# UBLCP1, Ubiquitin-like domain-containing CTD phosphatase 1, Sus scrofa [A0A287BNL3]

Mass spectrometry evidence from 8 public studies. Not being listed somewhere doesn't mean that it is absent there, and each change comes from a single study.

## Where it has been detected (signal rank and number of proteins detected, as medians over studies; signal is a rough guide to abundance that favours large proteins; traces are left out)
peripheral blood mononuclear cells | #1200 of 2800 (1 study)
lung | #1800 of 6100 (1 study)
breast | #1100 of 2200 (1 study)
pancreatic ductal organoids | #2300 of 8300 (1 study)
lung | #1800 of 4600 (1 study)
pancreas | #3800 of 6500 (2 studies, 3500 to 4100)
pituitary gland | #4000 of 6400 (1 study)